## SPDSYN1, Spermidine synthase 1 in Arabidopsis thaliana [Q9ZUB3]

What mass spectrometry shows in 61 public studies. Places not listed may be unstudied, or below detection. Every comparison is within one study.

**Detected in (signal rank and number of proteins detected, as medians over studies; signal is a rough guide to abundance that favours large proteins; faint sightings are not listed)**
- cell suspension culture  no. 270 of 4800 (1 study)
- cultured cells  no. 380 of 5100 (2 studies, 170 to 590)
- mature pollen  no. 400 of 3700 (1 study)
- seed  no. 470 of 4600 (2 studies, 440 to 490)
- whole plant  no. 610 of 4600 (5 studies, 450 to 1400)
- rosette  no. 540 of 3100 (4 studies, 260 to 680)
- leaf epidermis (Arabidopsis thaliana with Fusarium graminearum)  no. 630 of 3600 (1 study)
- seedling  no. 690 of 3800 (19 studies, middle half 610 to 980)
- seedling (Arabidopsis thaliana with Actinacidiphila cocklensis)  no. 600 of 2400 (1 study)
- leaf epidermis  no. 820 of 3700 (1 study)
- seedling (Arabidopsis thaliana with Actinacidiphila bryophytorum)  no. 660 of 2400 (1 study)
- root  no. 1100 of 4800 (7 studies, 250 to 1900)
- leaf  no. 900 of 2600 (13 studies, middle half 580 to 1100)
- shoot  no. 1500 of 4400 (5 studies, 490 to 1600)
- dry seed  no. 1400 of 2800 (1 study)

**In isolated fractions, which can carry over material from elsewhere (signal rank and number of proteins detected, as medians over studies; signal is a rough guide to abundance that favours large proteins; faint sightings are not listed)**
- cell suspension culture, soluble fraction  no. 340 of 6000 (1 study)
- cotyledon, soluble fraction  no. 260 of 1800 (1 study)
- hypocotyl, cytosol  no. 340 of 2900 (1 study)
- seed, monosomes  no. 610 of 6300 (1 study)
- seed, polysomes  no. 1200 of 5300 (1 study)

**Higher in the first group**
- chromatin-enriched fraction of 5-day-old etiolated Arabidopsis thaliana Col-0 seedling shoots; low phosphate with jasmonic acid vs control medium: 6.7-fold (n=3)
- seeds of Arabidopsis thaliana accession Col-0; imbibed (48 h) vs freshly harvested seeds, polysomal fraction: 4.5-fold (n=3)
- seedlings of Arabidopsis thaliana Col-0; 150 mM NaCl for 2 days vs untreated, in Col-0: 2.5-fold (n=3)

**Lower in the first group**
- seeds of Arabidopsis thaliana Col-0; 72 h vs 48 h after imbibition: 1.7-fold (n=3)

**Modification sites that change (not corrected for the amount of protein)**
- K302 ubiquitination (K-ε-GG) (Q9ZUB3): 10-day-old Arabidopsis thaliana seedlings; dexamethasone (10 µM, 6 h, VND7 induction) vs mock, in VND7-VP16-GR line: 2.6-fold lower (n=4)
- K66 ubiquitination (K-ε-GG) (Q9ZUB3): 10-day-old Arabidopsis thaliana seedlings; dexamethasone (10 µM, 6 h, VND7 induction) vs mock, in VND7-VP16-GR line: 2.2-fold higher (n=4)